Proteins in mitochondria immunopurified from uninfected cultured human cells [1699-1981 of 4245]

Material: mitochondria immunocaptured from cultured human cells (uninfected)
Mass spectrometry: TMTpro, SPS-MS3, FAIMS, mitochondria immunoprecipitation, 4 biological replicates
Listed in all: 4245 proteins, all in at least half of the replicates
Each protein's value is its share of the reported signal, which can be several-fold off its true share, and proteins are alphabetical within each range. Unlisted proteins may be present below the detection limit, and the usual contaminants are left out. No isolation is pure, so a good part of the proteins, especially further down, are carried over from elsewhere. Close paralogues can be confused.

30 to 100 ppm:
ABRAXAS1 (BRCA1-A complex subunit Abraxas 1): annotated in: nucleus; ACADL (Long-chain specific acyl-CoA dehydrogenase, mitochondrial): annotated in: mitochondrion; ADAM10 (Disintegrin and metalloproteinase domain-containing protein 10): annotated in: cell membrane and Golgi; AFG1L (AFG1-like ATPase): annotated in: mitochondrion; ALDH3A2 (Aldehyde dehydrogenase family 3 member A2): annotated in: microsome membrane and endoplasmic reticulum; ALKBH7 (Alpha-ketoglutarate-dependent dioxygenase alkB homolog 7, mitochondrial): annotated in: mitochondrion; APLP2 (Amyloid beta precursor like protein 2): annotated in: cell membrane and nucleus; ARCN1 (Coatomer subunit delta): annotated in: cytoplasm and Golgi.
ARG2 (Arginase-2, mitochondrial): annotated in: mitochondrion; ARHGAP23 (Rho GTPase-activating protein 23); ARHGEF17 (Rho guanine nucleotide exchange factor 17); ASF1A (Histone chaperone ASF1A): annotated in: nucleus and chromosome; ASF1B (Histone chaperone ASF1B): annotated in: nucleus and cytoplasm; ASPM (Abnormal spindle-like microcephaly-associated protein): annotated in: cytoplasm and cytoskeleton; ATOX1 (Copper transport protein ATOX1); ATP13A1 (Endoplasmic reticulum transmembrane helix translocase): annotated in: endoplasmic reticulum.
ATP6AP1 (V-type proton ATPase subunit S1): annotated in: endoplasmic reticulum and cytoplasmic vesicle; ATP6V1E1 (V-type proton ATPase subunit E 1): annotated in: apical cell membrane and cytoplasmic vesicle; BABAM1 (BRISC and BRCA1-A complex member 1): annotated in: cytoplasm and nucleus; BACC1 (BPTF-associated chromatin complex component 1): annotated in: nucleus; BAK1 (Bcl-2 homologous antagonist/killer): annotated in: mitochondrion; BAP1 (Ubiquitin carboxyl-terminal hydrolase BAP1): annotated in: cytoplasm and nucleus; BCCIP (BRCA2 and CDKN1A-interacting protein): annotated in: nucleus and cytoplasm; BCL2L13 (Bcl-2-like protein 13): annotated in: mitochondrion and nucleus.
BCS1L (Mitochondrial chaperone BCS1): annotated in: mitochondrion; BET1 (BET1 homolog): annotated in: endoplasmic reticulum and Golgi; BLM (RecQ-like DNA helicase BLM): annotated in: nucleus; BNIP3L (BCL2/adenovirus E1B 19 kDa protein-interacting protein 3-like): annotated in: nucleus and endoplasmic reticulum; BOLA3 (BolA-like protein 3): annotated in: mitochondrion; BPNT1 (3'(2'),5'-bisphosphate nucleotidase 1); BST2 (Bone marrow stromal antigen 2): annotated in: Golgi and cell membrane; C19orf25 (UPF0449 protein C19orf25).
CAAP1 (Caspase activity and apoptosis inhibitor 1); CACTIN (Splicing factor Cactin): annotated in: nucleus and cytoplasm; CAPZB (F-actin-capping protein subunit beta); CBR1 (Carbonyl reductase [NADPH] 1): annotated in: cytoplasm; CBR4 (3-oxoacyl-[acyl-carrier-protein] reductase): annotated in: mitochondrion; CCN2 (CCN family member 2): annotated in: secreted and extracellular space; CDC20 (Cell division cycle protein 20 homolog): annotated in: cytoplasm and cytoskeleton; CDCA3 (Cell division cycle-associated protein 3): annotated in: cytoplasm and cytosol.
CEBPZ (CCAAT/enhancer-binding protein zeta): annotated in: nucleus; CEP290 (Centrosomal protein of 290 kDa): annotated in: cytoplasm and cytoskeleton; CEP43 (Centrosomal protein 43): annotated in: cytoplasm and cytoskeleton; CEP44 (Centrosomal protein of 44 kDa): annotated in: cytoplasm and cytoskeleton; CEP83 (Centrosomal protein of 83 kDa): annotated in: cytoplasm and cytoskeleton; CGGBP1 (CGG triplet repeat-binding protein 1): annotated in: nucleus; CHCHD7 (Coiled-coil-helix-coiled-coil-helix domain-containing protein 7): annotated in: mitochondrion; CHP1 (Calcineurin B homologous protein 1): annotated in: nucleus and cytoplasm.
CLASP1 (CLIP-associating protein 1): annotated in: cytoplasm and cytoskeleton; COASY (Bifunctional coenzyme A synthase): annotated in: cytoplasm and mitochondrion; COBL (Protein cordon-bleu): annotated in: cell membrane and cytoplasm; COL4A1 (Collagen alpha-1(IV) chain): annotated in: secreted and extracellular space; COL7A1 (Collagen alpha-1(VII) chain): annotated in: secreted and extracellular space; CORO1C (Coronin-1C): annotated in: cell membrane and cell projection; CPSF1 (Cleavage and polyadenylation specificity factor subunit 1): annotated in: nucleus and nucleoplasm; CRELD2 (Protein disulfide isomerase CRELD2): annotated in: endoplasmic reticulum.
CST3 (Cystatin-C): annotated in: secreted; CTCF (Transcriptional repressor CTCF): annotated in: nucleus and nucleoplasm; CTNND1 (Catenin delta-1): annotated in: cell junction and adherens junction; CTSL (Procathepsin L): annotated in: lysosome and apical cell membrane; CWC25 (Pre-mRNA-splicing factor CWC25 homolog): annotated in: nucleus; D2HGDH (D-2-hydroxyglutarate dehydrogenase, mitochondrial): annotated in: mitochondrion; DAB2 (Disabled homolog 2): annotated in: cytoplasm and cytoplasmic vesicle; DCTN2 (Dynactin subunit 2): annotated in: cytoplasm and cytoskeleton.
DDT/DDTL (D-dopachrome decarboxylase): annotated in: cytoplasm; DDX10 (Probable ATP-dependent RNA helicase DDX10): annotated in: cytoplasm and nucleus; DDX24 (ATP-dependent RNA helicase DDX24): annotated in: cytoplasm and nucleus; DDX46 (Probable ATP-dependent RNA helicase DDX46): annotated in: nucleus and cajal body; DDX50 (ATP-dependent RNA helicase DDX50): annotated in: nucleus and nucleolus; DDX55 (ATP-dependent RNA helicase DDX55): annotated in: nucleus and nucleoplasm; DDX6 (Probable ATP-dependent RNA helicase DDX6): annotated in: cytoplasm and p-body; DHX35 (Probable ATP-dependent RNA helicase DHX35).
DIAPH1 (Protein diaphanous homolog 1): annotated in: cell membrane and cell projection; DMAC2 (Distal membrane-arm assembly complex protein 2): annotated in: mitochondrion; DNAJB2 (DnaJ homolog subfamily B member 2): annotated in: cytoplasm and nucleus; DNAJC10 (DnaJ homolog subfamily C member 10): annotated in: endoplasmic reticulum; DNASE2 (Deoxyribonuclease-2-alpha): annotated in: lysosome; DST (Dystonin): annotated in: cytoplasm and cytoskeleton; DYNC1H1 (Cytoplasmic dynein 1 heavy chain 1): annotated in: cytoplasm and cytoskeleton; ECT2 (Protein ECT2): annotated in: nucleus and cytoplasm.
EEIG2 (EEIG family member 2); EIF4E (Eukaryotic translation initiation factor 4E): annotated in: cytoplasm and p-body; ENY2 (Transcription and mRNA export factor ENY2): annotated in: nucleus and nucleoplasm; ERCC5 (DNA excision repair protein ERCC-5): annotated in: nucleus and chromosome; FAM83D (Protein FAM83D): annotated in: cytoplasm and cytoskeleton; FASTKD5 (FAST kinase domain-containing protein 5, mitochondrial): annotated in: mitochondrion; FBN1 (Fibrillin-1): annotated in: secreted and extracellular space; FIS1 (Mitochondrial fission 1 protein): annotated in: mitochondrion and peroxisome.
FKBP1A (Peptidyl-prolyl cis-trans isomerase FKBP1A): annotated in: cytoplasm and cytosol; FLOT2 (Flotillin-2): annotated in: cell membrane and membrane; FLYWCH2 (FLYWCH family member 2); FUBP1 (Far upstream element-binding protein 1): annotated in: nucleus; FUS (RNA-binding protein FUS): annotated in: nucleus; FYTTD1 (UAP56-interacting factor): annotated in: nucleus and nucleoplasm; GATAD1 (GATA zinc finger domain-containing protein 1): annotated in: nucleus; GLYR1 (Cytokine-like nuclear factor N-PAC): annotated in: nucleus and chromosome.
GNG10 (Guanine nucleotide-binding protein G(I)/G(S)/G(O) subunit gamma-10): annotated in: cell membrane; GOLGA4 (Golgin subfamily A member 4): annotated in: cytoplasm and Golgi; GPAA1 (GPI-anchor transamidase component GPAA1): annotated in: endoplasmic reticulum; GPAT4 (Glycerol-3-phosphate acyltransferase 4): annotated in: endoplasmic reticulum; GPATCH8 (G patch domain-containing protein 8); GPRASP1 (G-protein coupled receptor-associated sorting protein 1): annotated in: cytoplasm; GPX4 (Phospholipid hydroperoxide glutathione peroxidase GPX4): annotated in: mitochondrion and cytoplasm; GRWD1 (Glutamate-rich WD repeat-containing protein 1): annotated in: nucleus and nucleolus.
GTF2E2 (Transcription initiation factor IIE subunit beta): annotated in: nucleus; GTSE1 (G2 and S phase-expressed protein 1): annotated in: cytoplasm and cytoskeleton; H1-0 (Histone H1.0): annotated in: nucleus and chromosome; HLA-A (HLA class I histocompatibility antigen, A alpha chain): annotated in: cell membrane and endoplasmic reticulum; HLA-C (HLA class I histocompatibility antigen, C alpha chain): annotated in: cell membrane and endoplasmic reticulum; HMGN2 (Non-histone chromosomal protein HMG-17): annotated in: nucleus and cytoplasm; HOXC11 (Homeobox protein Hox-C11): annotated in: nucleus; HSP90AB2P (Putative heat shock protein HSP 90-beta 2): annotated in: cytoplasm.
HSPH1 (Heat shock protein 105 kDa): annotated in: cytoplasm; IDE (Insulin-degrading enzyme): annotated in: cytoplasm and cytosol; IDI1 (Isopentenyl-diphosphate Delta-isomerase 1): annotated in: peroxisome; IKZF5 (Zinc finger protein Pegasus): annotated in: nucleus; ITPR3 (Inositol 1,4,5-trisphosphate-gated calcium channel ITPR3): annotated in: endoplasmic reticulum and cytoplasmic vesicle; KANSL3 (KAT8 regulatory NSL complex subunit 3): annotated in: nucleus and mitochondrion; KIF22 (Kinesin-like protein KIF22): annotated in: nucleus and cytoplasm; KIF5B (Kinesin-1 heavy chain): annotated in: cytoplasm and cytoskeleton.
KLF12 (Krueppel-like factor 12): annotated in: nucleus; LAMB2 (Laminin subunit beta-2): annotated in: secreted and extracellular space; LARS1 (Leucine--tRNA ligase, cytoplasmic): annotated in: cytoplasm; LEMD2 (LEM domain-containing protein 2): annotated in: nucleus and cytoplasm; LONP2 (Lon protease homolog 2, peroxisomal): annotated in: peroxisome; LRRC47 (Leucine-rich repeat-containing protein 47); LUC7L2 (Putative RNA-binding protein Luc7-like 2): annotated in: nucleus and nucleoplasm; MAFK (Transcription factor MafK): annotated in: nucleus.
MALSU1 (Mitochondrial assembly of ribosomal large subunit protein 1): annotated in: mitochondrion; MAP3K20 (Mitogen-activated protein kinase kinase kinase 20): annotated in: cytoplasm and nucleus; MARCKS (Myristoylated alanine-rich C-kinase substrate): annotated in: cell membrane and cytoplasm; MARCKSL1 (MARCKS-related protein): annotated in: cytoplasm and cytoskeleton; MARK1 (Serine/threonine-protein kinase MARK1): annotated in: cell membrane and cytoplasm; MARK3 (MAP/microtubule affinity-regulating kinase 3): annotated in: cell membrane and cell projection; MARS2 (Methionine--tRNA ligase, mitochondrial): annotated in: mitochondrion; MEAF6 (Chromatin modification-related protein MEAF6): annotated in: nucleus and nucleolus.
MFSD6 (Major facilitator superfamily domain-containing protein 6): annotated in: membrane; MIA2 (Melanoma inhibitory activity protein 2): annotated in: endoplasmic reticulum; MLF2 (Myeloid leukemia factor 2): annotated in: cytoplasm and nucleus; MMADHC (Cobalamin trafficking protein CblD): annotated in: cytoplasm and mitochondrion; MNAT1 (CDK-activating kinase assembly factor MAT1): annotated in: nucleus; MRGBP (MRG/MORF4L-binding protein): annotated in: nucleus; MRPL36 (Large ribosomal subunit protein bL36m): annotated in: mitochondrion; MT2A/MT1X/MT1M/… (Metallothionein-2).
MTFR2 (Mitochondrial fission regulator 2): annotated in: mitochondrion; MTG2 (Mitochondrial ribosome-associated GTPase 2): annotated in: mitochondrion; MTIF3 (Translation initiation factor IF-3, mitochondrial): annotated in: mitochondrion; MTRF1 (Peptide chain release factor 1, mitochondrial): annotated in: mitochondrion; MUL1 (Mitochondrial ubiquitin ligase activator of NFKB 1): annotated in: mitochondrion and peroxisome; N4BP3 (NEDD4-binding protein 3): annotated in: cytoplasmic vesicle and cell projection; NCBP2AS2 (Protein NCBP2AS2); NCBP3 (Nuclear cap-binding protein subunit 3): annotated in: nucleus and cytoplasm.
NDC1 (Nucleoporin NDC1): annotated in: nucleus and nuclear pore complex; NDUFAF8 (NADH dehydrogenase [ubiquinone] 1 alpha subcomplex assembly factor 8): annotated in: mitochondrion; NEXN (Nexilin): annotated in: cytoplasm and cytoskeleton; NHERF2 (Na(+)/H(+) exchange regulatory cofactor NHE-RF2): annotated in: endomembrane system and nucleus; NOP56 (Nucleolar protein 56): annotated in: nucleus and nucleolus; NSUN4 (5-cytosine rRNA methyltransferase NSUN4): annotated in: mitochondrion; NUBPL (Iron-sulfur cluster transfer protein NUBPL): annotated in: mitochondrion; NUDT19 (Acyl-coenzyme A diphosphatase NUDT19): annotated in: peroxisome.
NUP93 (Nuclear pore complex protein Nup93): annotated in: nucleus and nuclear pore complex; OCIAD2 (OCIA domain-containing protein 2): annotated in: endosome and mitochondrion; OFD1 (Centriole and centriolar satellite protein OFD1): annotated in: cytoplasm and cytoskeleton; PALM2AKAP2 (PALM2-AKAP2 fusion protein): annotated in: apical cell membrane; PBRM1 (Protein polybromo-1): annotated in: nucleus; PCNA (Proliferating cell nuclear antigen): annotated in: nucleus; PCSK1 (Neuroendocrine convertase 1): annotated in: cytoplasmic vesicle and secretory vesicle; PDAP1 (28 kDa heat- and acid-stable phosphoprotein).
PDCD6 (Programmed cell death protein 6): annotated in: endoplasmic reticulum and cytoplasmic vesicle; PDCD6IP (Programmed cell death 6-interacting protein): annotated in: cytoplasm and cytosol; PDP2 ([Pyruvate dehydrogenase [acetyl-transferring]]-phosphatase 2, mitochondrial): annotated in: mitochondrion; PEG10 (Retrotransposon-derived protein PEG10): annotated in: extracellular vesicle membrane and cytoplasm; PEX1 (Peroxisomal ATPase PEX1): annotated in: cytoplasm and cytosol; PHF5A (PHD finger-like domain-containing protein 5A): annotated in: nucleus; PIMREG (Protein PIMREG): annotated in: nucleus and nucleolus; PINX1 (PIN2/TERF1-interacting telomerase inhibitor 1): annotated in: nucleus and nucleolus.
PLAUR (Urokinase plasminogen activator surface receptor): annotated in: cell membrane and cell projection; PLCB4 (1-phosphatidylinositol 4,5-bisphosphate phosphodiesterase beta-4): annotated in: cell membrane; PLIN3 (Perilipin-3): annotated in: lipid droplet and endosome membrane; POLG2 (DNA polymerase subunit gamma-2): annotated in: mitochondrion; POLR1A (DNA-directed RNA polymerase I subunit RPA1): annotated in: nucleus and nucleolus; POLR2I (DNA-directed RNA polymerase II subunit RPB9): annotated in: nucleus and nucleolus; POLR2L (DNA-directed RNA polymerases I, II, and III subunit RPABC5): annotated in: nucleus and nucleolus; PRDX2 (Peroxiredoxin-2): annotated in: cytoplasm.
PRELID1 (PRELI domain-containing protein 1, mitochondrial): annotated in: mitochondrion; PRKDC (DNA-dependent protein kinase catalytic subunit): annotated in: nucleus and nucleolus; PRORP (Mitochondrial ribonuclease P catalytic subunit): annotated in: mitochondrion; PRPF40A (Pre-mRNA-processing factor 40 homolog A): annotated in: nucleus; PSMA7 (Proteasome subunit alpha type-7): annotated in: cytoplasm and nucleus; PSMC1 (26S proteasome regulatory subunit 4): annotated in: cytoplasm and nucleus; PSME3 (Proteasome activator complex subunit 3): annotated in: nucleus and cytoplasm; PUF60 (Poly(U)-binding-splicing factor PUF60): annotated in: nucleus.
R3HDM4 (R3H domain-containing protein 4): annotated in: nucleus; RAB13 (Ras-related protein Rab-13): annotated in: cell membrane and cytoplasmic vesicle membrane; RAB21 (Ras-related protein Rab-21): annotated in: endoplasmic reticulum and Golgi; RAB2A (Ras-related protein Rab-2A): annotated in: endoplasmic reticulum and melanosome; RAB5A (Ras-related protein Rab-5A): annotated in: cell membrane and early endosome membrane; RAD21 (Double-strand-break repair protein rad21 homolog): annotated in: nucleus and chromosome; RANBP1 (Ran-specific GTPase-activating protein); RAVER1 (Ribonucleoprotein PTB-binding 1): annotated in: nucleus and cytoplasm.
RBBP4 (Histone-binding protein RBBP4): annotated in: nucleus and chromosome; RBMS1 (RNA-binding motif, single-stranded-interacting protein 1): annotated in: nucleus; RBMX2 (RNA-binding motif protein, X-linked 2): annotated in: nucleus; REEP5 (Receptor expression-enhancing protein 5): annotated in: endoplasmic reticulum and sarcoplasmic reticulum membrane; RFC4 (Replication factor C subunit 4): annotated in: nucleus; RFLNB (Refilin-B): annotated in: cytoplasm and cytoskeleton; RHOG (Rho-related GTP-binding protein RhoG): annotated in: cell membrane; RING1 (E3 ubiquitin-protein ligase RING1): annotated in: nucleus.
RPS21 (Small ribosomal subunit protein eS21): annotated in: cytoplasm and cytosol; RRP12 (RRP12-like protein): annotated in: nucleus and nucleolus; RRP9 (U3 small nucleolar RNA-interacting protein 2): annotated in: nucleus and nucleolus; RTN4 (Reticulon-4): annotated in: endoplasmic reticulum and cell membrane; SAMD1 (Sterile alpha motif domain-containing protein 1): annotated in: nucleus and chromosome; SDE2 (Splicing regulator SDE2): annotated in: nucleus and cytoplasm; SDF2 (Stromal cell-derived factor 2): annotated in: secreted; SEC63 (Translocation protein SEC63 homolog): annotated in: endoplasmic reticulum.
SIKE1 (Suppressor of IKBKE 1): annotated in: cytoplasm; SIPA1L3 (Signal-induced proliferation-associated 1-like protein 3): annotated in: apical cell membrane; SKP1 (S-phase kinase-associated protein 1); SLC27A4 (Long-chain fatty acid transport protein 4): annotated in: endoplasmic reticulum; SMARCB1 (SWI/SNF-related matrix-associated actin-dependent regulator of chromatin subfamily B member 1): annotated in: nucleus; SMARCC2 (SWI/SNF complex subunit SMARCC2): annotated in: nucleus; SMG1 (Serine/threonine-protein kinase SMG1): annotated in: nucleus and cytoplasm; SNRNP27 (U4/U6.U5 small nuclear ribonucleoprotein 27 kDa protein): annotated in: nucleus.
SNRPB2 (U2 small nuclear ribonucleoprotein B''): annotated in: nucleus; SNRPD1 (Small nuclear ribonucleoprotein Sm D1): annotated in: cytoplasm and cytosol; SNTB2 (Beta-2-syntrophin): annotated in: membrane and cytoplasmic vesicle; SNX3 (Sorting nexin-3): annotated in: early endosome and cytoplasmic vesicle; SORBS2 (Sorbin and SH3 domain-containing protein 2): annotated in: cytoplasm and perinuclear region; SPEN (Msx2-interacting protein): annotated in: nucleus; SRSF5 (Serine/arginine-rich splicing factor 5): annotated in: nucleus; SS18L2 (SS18-like protein 2).
STMN1 (Stathmin): annotated in: cytoplasm and cytoskeleton; SUGT1 (Protein SGT1 homolog): annotated in: cytoplasm and nucleus; SUZ12 (Polycomb protein SUZ12): annotated in: nucleus; SYNM (Synemin): annotated in: cytoplasm and cytoskeleton; TAF9B (Transcription initiation factor TFIID subunit 9B): annotated in: nucleus; TATDN1 (Deoxyribonuclease TATDN1): annotated in: nucleus; TBC1D31 (TBC1 domain family member 31): annotated in: cytoplasm and cytoskeleton; TEDC2 (Tubulin epsilon and delta complex protein 2): annotated in: cell projection and cilium.
TJP1 (Tight junction protein 1): annotated in: cell membrane and cell junction; TMEM11 (Transmembrane protein 11, mitochondrial): annotated in: mitochondrion; TMEM160 (Transmembrane protein 160): annotated in: mitochondrion; TMEM214 (Transmembrane protein 214): annotated in: endoplasmic reticulum; TMEM223 (Transmembrane protein 223): annotated in: mitochondrion; TMEM237 (Transmembrane protein 237): annotated in: membrane and cell projection; TMEM30A (Cell cycle control protein 50A): annotated in: membrane and cell membrane; TMF1 (TATA element modulatory factor): annotated in: cytoplasm and nucleus.
TMTC3 (Protein O-mannosyl-transferase TMTC3): annotated in: membrane and endoplasmic reticulum; TNFRSF10A (Tumor necrosis factor receptor superfamily member 10A): annotated in: cell membrane and membrane raft; TOR1A (Torsin-1A): annotated in: endoplasmic reticulum and nucleus; TPM2 (Tropomyosin 2); TRA2B (Transformer-2 protein homolog beta): annotated in: nucleus; TRABD (TraB domain-containing protein); TRAM1 (Translocating chain-associated membrane protein 1): annotated in: endoplasmic reticulum; TRIM2 (Tripartite motif-containing protein 2): annotated in: cytoplasm.
TRMT11 (tRNA (guanine(10)-N(2))-methyltransferase TRMT11): annotated in: cytoplasm; TRMT5 (tRNA (guanine(37)-N(1))-methyltransferase): annotated in: mitochondrion and nucleus; TRPS1 (Zinc finger transcription factor Trps1): annotated in: nucleus; TUBA1B (Tubulin alpha-1B chain): annotated in: cytoplasm and cytoskeleton; UBAC2 (Ubiquitin-associated domain-containing protein 2): annotated in: endoplasmic reticulum; UBAP2L (Ubiquitin-associated protein 2-like): annotated in: nucleus and chromosome; UBE2S (Ubiquitin-conjugating enzyme E2 S); UHRF1 (E3 ubiquitin-protein ligase UHRF1): annotated in: nucleus.
UMPS (Uridine 5'-monophosphate synthase); UNG (Uracil-DNA glycosylase): annotated in: mitochondrion and nucleus; UPF3A (Regulator of nonsense transcripts 3A): annotated in: nucleus and cytoplasm; VPS72 (Vacuolar protein sorting-associated protein 72 homolog): annotated in: nucleus; YWHAG (14-3-3 protein gamma): annotated in: cytoplasm and cytosol; ZC2HC1A (Zinc finger C2HC domain-containing protein 1A); ZC3H11A (Zinc finger CCCH domain-containing protein 11A): annotated in: nucleus; ZC3H15 (Zinc finger CCCH domain-containing protein 15): annotated in: cytoplasm and nucleus.
ZDBF2 (DBF4-type zinc finger-containing protein 2); ZKSCAN4 (Zinc finger protein with KRAB and SCAN domains 4): annotated in: nucleus; ZNF121 (Zinc finger protein 121): annotated in: nucleus; ZNF148 (Zinc finger protein 148): annotated in: nucleus; ZNF24 (Zinc finger protein 24): annotated in: nucleus; ZNF326 (DBIRD complex subunit ZNF326): annotated in: nucleus; ZNF552 (Zinc finger protein 552): annotated in: nucleus; ZNF581 (Zinc finger protein 581): annotated in: nucleus.
ZNF652 (Zinc finger protein 652): annotated in: nucleus; ZNF768 (Zinc finger protein 768): annotated in: nucleus and chromosome; ZNHIT3 (Zinc finger HIT domain-containing protein 3): annotated in: cytoplasm and nucleus.